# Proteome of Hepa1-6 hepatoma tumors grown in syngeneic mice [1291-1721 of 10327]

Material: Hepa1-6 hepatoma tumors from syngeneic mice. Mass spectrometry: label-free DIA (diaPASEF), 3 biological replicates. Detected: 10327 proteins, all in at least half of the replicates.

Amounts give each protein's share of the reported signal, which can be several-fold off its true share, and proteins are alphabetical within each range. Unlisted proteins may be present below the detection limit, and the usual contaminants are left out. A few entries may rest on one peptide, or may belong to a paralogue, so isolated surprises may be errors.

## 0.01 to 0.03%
Aacs; Acaa1a; Acsl3; Adam10; Add1; Add3; Adipoq; Adrm1; Ag2; Agps; Agrn; Ahsg; Aimp1; Akr1c13; Akr7a2; Alg5; Ampd2; Anks1a; Ano6; Anpep.
Ap1m1; Apip; Apmap; Apool; Arf5; Arfgef2; Arhgap17; Arl3; Arl8b; Armc10; Atad1; Atl3; Atp5mj; Atxn10; Bag3; Bak1; Bcam; Blmh; Blvra; Bpnt1.
Bzw2; Cars1; Cbr1; Cd74; Cdc5l; Cdipt; Ces1c; Cfh; Cldn4; Cnot1; Coasy; Col15a1; Col18a1; Cope; Cops2; Cops3; Cops4; Cox6a1; Cox7b; Cpt2.
Csde1; Csk; Cstf2; Ctnna1; Ctsh; Cul1; Cybb; Dap3; Dbi; Dbnl; Dcps; Ddi2; Ddx18; Ddx19a; Ddx24; Ddx46; Derl1; Des; Dgkh; Diaph1.
Dkc1; Dlg1; Dnaja3; Dnajb11; Drg1; Drg2; Dynlrb1; Ebp; Eci1; Ecpas; Edc4; Eea1; Ehd4; Eif4g2; Eif5; Emd; Eps8l2; Esyt2; Ethe1; F11r.
Fam3c; Fam50a; Farsa; Fcgr3; Fcgrt; Fermt3; Foxk1; Fscn1; Galns; Gbp7; Gdi1; Ghitm; Gmds; Gmppb; Gna13; Gnl1; Gps1; Grb2; Grin3b; Grpel1.
Gsdmd; H1-0; Hcls1; Hdac6; Hexb; Hip1r; Hnrnpul1; Hp1bp3; Hpca; Hrg; Hsd17b4; Hspa4l; Icam1; Ido1; Ifi35; Igkc; Igkv12-41; Iqgap2; Irf2bp2; Ist1.
Isyna1; Itih4; Itpr1; Itpr3; Kctd12; Kif2a; Klc4; Ktn1; Kyat3; Lamtor1; Lamtor3; Larp1; Lnpep; Lsm12; Lsm8; Luc7l; Ly6e; Mad2l1; Magoh/Magohb; Man2a1.
Man2b1; Mavs; Mcpt1; Mcu; Mep1b; Mfge8; Mgst1; Mov10; Mpdu1; Mrps9; Mrto4; Mycbp; Myh4; Myo1b; Naa16; Naa50; Nasp; Naxd; Ncstn; Ndufa10.
Ndufab1; Ndufaf2; Ndufb7; Ndufs4; Necap2; Nfu1; Nipsnap3b; Noc3l; Nolc1; Nqo2; Nrdc; Nudcd2; Numa1; Nup43; Nup98; Oga; Ogt; Oxr1; P2rx4; Pak2.
Papss1; Pc; Pck2; Pcmt1; Pdcd11; Pdcd5; Pdhx; Pdia5; Pds5a; Pds5b; Pelp1; Pepd; Pfdn6; Pgap1; Pgp; Pgrmc2; Pi4ka; Pitpna; Plac8; Pmm2.
Pmpcb; Polr2a; Ppme1; Ppp1cb; Ppp1r7; Ppp2r2a; Prdx4; Prkaa1; Prkaca; Prkcd; Prpf4; Prpf40a; Prpf6; Prxl2a; Psmb9; Psmd9; Ptpn6; Ptrh2; Pycr2; Qki.
Rab21; Rab22a; Rab5a; Rad23a; Rae1; Rbbp7; Rbm14; Rer1; Rhot1; Rnf213; Rnmt; Rpl36a; Rprd1b; Rps29; Rrp1; Scfd1; Sdhd; Sec23a; Sec61g; Sec62.
Sepsecs; Sf3b5; Sf3b6; Sgta; Shmt1; Slk; Smad2; Smarca4; Smarcc1; Smc1a; Smc3; Smchd1; Smurf1; Snrnp40; Snrpb2; Snrpf; Snx1; Snx12; Snx3; Snx6.
Spcs1; Spint2; Sptb; Sqor; Srpra; Srprb; Srsf10; Srsf9; Ssh3; Stard10; Stat3; Stim1; Stom; Suclg2; Sugt1; Tap1; Tax1bp3; Tcea1; Tgtp2/Tgtp1; Thrap3.
Thumpd1; Timm44; Timm50; Tiprl; Tjp2; Tm9sf2; Tomm70; Trmt112; Tsfm; Tspo; Ttc4; Ttll12; Tubb2b; U2af1; U2surp; Uba3; Ube2z; Ubr4; Ufc1; Ufm1.
Uqcr10; Uqcrh; Urah; Usp7; Usp9x; Vbp1; Vil1; Vps25; Xpnpep1; Xrn2; Zmpste24; Znf207.

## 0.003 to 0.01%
Abracl; Acsf2; Ago2; Ap3b1; Ap3d1; Apobr; Arpin; B2m; Bax; Cadm1; Camk2b; Cbfb; Cfb; Cisd2; Cisd3; Ckm; Clic5; Clpp; Cstf3; Cyp20a1; Ddx47; Dnajc11; Dnajc3; Dpm1; Emc1.
F2; Fech; Fkbp9; Gfm1; Gusb; H2-Aa; Hgs; Hkdc1; Ifi204; Ighg2a; Ilf3; Ina; Itgav; Krt20; Lama4; Lamp1; Lrpap1; Lrrc47; Luc7l3; Map3k5; Misp; Mob4; Mrps34; Naa10; Ndufb10.
Nif3l1; Nipsnap2; Nmral1; Nucb2; Nup155; P10404 (MLV-related proviral Env polyprotein); Parva; Pdxdc1; Pitpnb; Ppox; Ppt1; Ptpn11; Pum3; Purb; Rab10; Rab43; Rac2; Rasal1; Rbpms; Reep5; Rock2; Rpa1; Rps6ka3; Rrm1; Sccpdh.
Sec23ip; Selenoi; Septin10; Serpinf2; Sh3pxd2b; Slc25a22; Smad1; Smarcd2; Smu1; Snx15; Srp9; Srsf5; Tgoln1; Tmem65; Tmem87a; Tmx3; Trim16; Trip10; Ubr5; Upp1; Vkorc1; Vma21; Wasf2; Zbp1.